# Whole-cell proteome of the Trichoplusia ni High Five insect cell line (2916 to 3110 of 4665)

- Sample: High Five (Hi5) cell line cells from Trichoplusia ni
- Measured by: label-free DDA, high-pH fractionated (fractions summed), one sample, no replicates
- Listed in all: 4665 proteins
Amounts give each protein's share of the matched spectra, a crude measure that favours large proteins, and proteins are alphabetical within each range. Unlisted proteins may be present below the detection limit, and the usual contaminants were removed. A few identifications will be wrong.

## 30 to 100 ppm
- Baculoviral IAP repeat-containing protein 3 isoform X1 (A0A7E5W0J2)
- MIP18 family protein galla-2 (LOC113491638)
- Protein LSM12 homolog A-like (LOC113491639)
- Ubiquitin-protein ligase E3B (LOC113491770)
- Uncharacterized protein LOC113491784 (LOC113491784)
- Signal peptidase complex subunit 1 (LOC113491930)
- RAD50-interacting protein 1 (LOC113491991)
- Uncharacterized protein LOC113492017 isoform X1 (LOC113492017)
- WD repeat-containing protein 81 (LOC113492101)
- mitogen-activated protein kinase kinase (LOC113492124)
- Probable low-specificity L-threonine aldolase 2 isoform X1 (LOC113492217)
- Translocon-associated protein subunit delta (LOC113492305)
- Non-structural maintenance of chromosomes element 4 (LOC113492349)
- BRCA1-associated RING domain protein 1-like (LOC113492382)
- Uncharacterized protein LOC113492469 (LOC113492469)
- Autophagy protein 5 (LOC113492520)
- Protein sickie isoform X1 (LOC113492592)
- Zinc finger protein Dzip1 (LOC113492693)
- Ribonuclease H1 (LOC113492827)
- polo kinase (LOC113492842)
- Stromal cell-derived factor 2 (LOC113492843)
- Uncharacterized protein LOC113492901 isoform X1 (LOC113492901)
- Mannosyltransferase (LOC113492969)
- unspecific monooxygenase (LOC113492981)
- Transcription factor BCFI-like isoform X1 (LOC113493018)
- Serine/Arginine-related protein 53-like (LOC113493125)
- Centromere protein I-like (LOC113493137)
- Coiled-coil domain-containing protein 43 (LOC113493237)
- Alpha-methylacyl-CoA racemase (LOC113493293)
- TBC1 domain family member 25 (LOC113493306)
- Large neutral amino acids transporter small subunit 1 (LOC113493331)
- Uncharacterized protein LOC113493451 (LOC113493451)
- COP9 signalosome complex subunit 8 (LOC113493498)
- Exonuclease mut-7 homolog (LOC113493517)
- Uncharacterized protein LOC113493554 (LOC113493554)
- Decapping nuclease (LOC113493555)
- UDP-glucuronic acid decarboxylase 1 (LOC113493566)
- Peptidyl-prolyl cis-trans isomerase (LOC113493577)
- Cap-specific mRNA (nucleoside-2'-O-)-methyltransferase 2 (LOC113493669)
- PAXIP1-associated glutamate-rich protein 1 (LOC113493691)
- CDGSH iron-sulfur domain-containing protein 3, mitochondrial (LOC113493704)
- Ubiquitin fusion degradation protein 1 homolog (LOC113493815)
- Zinc finger protein 593 homolog (LOC113493920)
- SPARC-related modular calcium-binding protein 1 isoform X1 (LOC113493992)
- Neurogenic locus Notch protein (LOC113494028)
- Proteasome subunit beta (LOC113494173)
- Uncharacterized protein LOC113494218 (LOC113494218)
- phenylalanine--tRNA ligase (LOC113494235)
- Rab GTPase-activating protein 1-like isoform X1 (LOC113494529)
- Casein kinase II subunit beta (LOC113494598)
- Gelsolin-related protein of 125 kDa-like (LOC113494955)
- 28S ribosomal protein S18c, mitochondrial (LOC113494957)
- Protein abrupt-like (LOC113494994)
- Protein SHQ1 homolog (LOC113495037)
- Origin recognition complex subunit 3 (LOC113495075)
- 39S ribosomal protein L55, mitochondrial (LOC113495483)
- Forkhead box protein P1 isoform X1 (LOC113495559)
- Upstream stimulatory factor 2 isoform X1 (LOC113495652)
- Uncharacterized protein LOC113495811 (LOC113495811)
- N-terminal methionine N(alpha)-acetyltransferase NatC (LOC113495848)
- Forkhead box protein N3-like (LOC113495906)
- THAP domain-containing protein 4-like isoform X1 (LOC113495994)
- Guanine nucleotide-binding protein G(I)/G(S)/G(T) subunit beta-1 (LOC113496053)
- Acyl-CoA:lysophosphatidylglycerol acyltransferase 1-like (LOC113496159)
- 28S ribosomal protein S24, mitochondrial (LOC113496427)
- Non-structural maintenance of chromosomes element 1 homolog (LOC113496630)
- Programmed cell death protein 2-like (LOC113496674)
- Autophagy-related protein 16 isoform X1 (LOC113496719)
- Structural maintenance of chromosomes protein 6 (LOC113496771)
- Splicing factor 3B subunit 3 (LOC113496785)
- Aryl hydrocarbon receptor nuclear translocator homolog (LOC113496905)
- Malic enzyme (LOC113496958)
- Pleckstrin homology domain-containing family J member 1 (LOC113497023)
- Mitochondrial carrier homolog 2-like (LOC113497244)
- Retinoblastoma-binding protein 5 homolog isoform X1 (LOC113497260)
- Uncharacterized protein LOC113497541 isoform X1 (LOC113497541)
- 5'-AMP-activated protein kinase subunit beta-1 (LOC113497553)
- RNA-binding protein 7 (LOC113497765)
- Protein SCO1 homolog, mitochondrial (LOC113497771)
- Facilitated trehalose transporter Tret1-2 homolog isoform X1 (LOC113497880)
- Smad nuclear-interacting protein 1-like isoform X1 (LOC113497945)
- Protein unc-13 homolog 4B isoform X1 (LOC113497952)
- Exportin-4 (LOC113498021)
- U3 small nucleolar ribonucleoprotein protein MPP10 (LOC113498109)
- Trafficking protein particle complex subunit 13 (LOC113498428)
- rRNA biogenesis protein RRP36 (LOC113498455)
- Sarcolemmal membrane-associated protein isoform X1 (LOC113498501)
- Probable serine hydrolase (LOC113498527)
- NADH dehydrogenase [ubiquinone] 1 alpha subcomplex subunit 6 (LOC113498553)
- Fatty acyl-CoA reductase (LOC113498612)
- RNA helicase (LOC113498669)
- UDP-glucuronosyltransferase 2B31-like (LOC113498708)
- Rac GTPase-activating protein 1-like (LOC113498709)
- Methyltransferase NSUN6 isoform X1 (LOC113498851)
- Peroxisomal membrane protein PEX14 (LOC113498995)
- U6 small nuclear RNA (adenine-(43)-N(6))-methyltransferase (LOC113499038)
- Uncharacterized protein C14orf119 isoform X1 (LOC113499090)
- BMP and activin membrane-bound inhibitor homolog isoform X1 (LOC113499106)
- Nucleolar protein dao-5-like (LOC113499206)
- Cytochrome c oxidase assembly factor 7 homolog (LOC113499274)
- Zinc finger MYM-type protein 3 isoform X1 (LOC113499467)
- Mediator of RNA polymerase II transcription subunit 29 (LOC113499686)
- D-aminoacyl-tRNA deacylase (LOC113499693)
- Serine protease inhibitor 77Ba-like (LOC113499704)
- DNA topoisomerase (LOC113499814)
- Hermansky-Pudlak syndrome 5 protein homolog (LOC113500010)
- Protein arginine methyltransferase NDUFAF7 (LOC113500135)
- GDP-D-glucose phosphorylase 1 (LOC113500143)
- Mothers against decapentaplegic homolog (LOC113500333)
- Dynactin subunit 6 (LOC113500583)
- Zinc finger SWIM domain-containing protein 8-like (LOC113500792)
- Membrane magnesium transporter (LOC113500982)
- Rab11 family-interacting protein 4 isoform X1 (LOC113501046)
- Pre-mRNA-splicing factor CWC22 homolog (LOC113501064)
- rRNA-processing protein UTP23 homolog (LOC113501066)
- Mitochondrial assembly of ribosomal large subunit protein 1 (LOC113501098)
- non-specific serine/threonine protein kinase (LOC113501182)
- Very long-chain fatty acid transport protein (LOC113501234)
- N-terminal amino-acid N(alpha)-acetyltransferase NatA (LOC113501257)
- Enoyl-CoA delta isomerase 1, mitochondrial (LOC113501328)
- RNA-binding protein 39 (LOC113501455)
- Protein CWC15 homolog (LOC113501460)
- Tetratricopeptide repeat protein 14 homolog isoform X1 (LOC113501475)
- Helicase sen1 (LOC113501538)
- Dedicator of cytokinesis protein 7 isoform X1 (LOC113501546)
- Transcription-associated protein 1 isoform X1 (LOC113501572)
- GATOR complex protein MIOS isoform X1 (LOC113501837)
- Phosphopantothenoylcysteine decarboxylase (LOC113501912)
- Peptidyl-prolyl cis-trans isomerase (LOC113501931)
- Double-stranded RNA-specific editase 1-like isoform X1 (LOC113501977)
- Cleavage and polyadenylation specificity factor 73 isoform X1 (LOC113501978)
- F-box/WD repeat-containing protein 9-like isoform X1 (LOC113502021)
- Endoplasmic reticulum transmembrane protein (LOC113502117)
- Kinesin-like protein (LOC113502178)
- Regulator of nonsense transcripts 3B (LOC113502196)
- Focadhesin (LOC113502243)
- Midnolin homolog (LOC113502383)
- Peptide-N(4)-(N-acetyl-beta-glucosaminyl)asparagine amidase (LOC113502704)
- Protein son of sevenless (LOC113502709)
- Uncharacterized protein LOC113502713 (LOC113502713)
- Iron-sulfur clusters transporter ABCB7, mitochondrial (LOC113502724)
- Uncharacterized protein LOC113502778 (LOC113502778)
- Vacuolar protein sorting-associated protein 29 (LOC113502938)
- Cell cycle control protein 50A isoform X1 (LOC113502967)
- Coiled-coil domain-containing protein 86 (LOC113503054)
- Protein wech (LOC113503144)
- SOSS complex subunit A homolog (LOC113503354)
- Polynucleotide 5'-hydroxyl-kinase NOL9 (LOC113503356)
- Tyrosine-protein phosphatase non-receptor type 9 (LOC113503407)
- Ral GTPase-activating protein subunit beta isoform X1 (LOC113503577)
- Methyl-CpG-binding domain protein 3 isoform X1 (LOC113503588)
- Mortality factor 4-like protein 1 (LOC113503616)
- Uncharacterized protein LOC113503629 isoform X1 (LOC113503629)
- Serine/arginine repetitive matrix protein 1-like (LOC113503657)
- Activating signal cointegrator 1 complex subunit 2 isoform X1 (LOC113503989)
- Gamma-tubulin complex component (LOC113504168)
- WD repeat-containing protein 7 isoform X1 (LOC113504196)
- OCIA domain-containing protein 1-like (LOC113504244)
- Uncharacterized protein LOC113504270 isoform X1 (LOC113504270)
- Centromere protein L (LOC113504327)
- Endoplasmic reticulum junction formation protein lunapark (LOC113504342)
- Integrin beta (LOC113504609)
- RNA-binding protein spenito (LOC113504866)
- Splicing factor 3B subunit 2 (LOC113505020)
- Uncharacterized protein LOC113505025 (LOC113505025)
- Phosphorylated adapter RNA export protein (LOC113505222)
- Uncharacterized protein LOC113505707 (LOC113505707)
- Cytochrome c oxidase assembly protein COX15 homolog isoform X1 (LOC113505791)
- Uncharacterized protein LOC113505805 isoform X1 (LOC113505805)
- Protein-lysine N-trimethyltransferase SMYD5 (LOC113505835)
- Structural maintenance of chromosomes protein (LOC113505843)
- THO complex subunit 7 homolog (LOC113505851)
- Guanine nucleotide-binding protein subunit beta-like protein 1 (LOC113505946)
- Sphingomyelin phosphodiesterase 4 isoform X1 (LOC113506064)
- Ubiquinol-cytochrome-c reductase complex assembly factor 1 (LOC113506413)
- U3 small nucleolar RNA-associated protein 11 (LOC113506417)
- Uncharacterized protein LOC113506490 (LOC113506490)
- CD63 antigen-like (LOC113506669)
- tRNA (guanine-N(7)-)-methyltransferase (LOC113507022)
- DnaJ homolog subfamily C member 22 (LOC113507038)
- Uncharacterized protein LOC113507720 (LOC113507720)
- Protein lin-9 homolog (LOC113507999)
- Tudor and KH domain-containing protein homolog isoform X1 (LOC113508036)
- Chromatin-remodeling complex ATPase chain Iswi isoform X1 (LOC113508326)
- Anaphase-promoting complex subunit 4 (LOC113508349)
- Programmed cell death protein 6 (LOC113508585)
- Arf-GAP with Rho-GAP domain, ANK repeat and PH domain-containing protein 2 (LOC113508587)
- Uncharacterized protein LOC113508667 (LOC113508667)
- Protein outspread isoform X1 (LOC113508798)
- Ribonuclease H2 subunit C (LOC113508881)
- Ras-related protein Rab-24-like (LOC113508897)
- RNA helicase (LOC113508964)
- Sorting nexin-16 (LOC113508993)
- Cytoplasmic FMR1-interacting protein (LOC113509040)
- Extracellular superoxide dismutase (LOC113509055)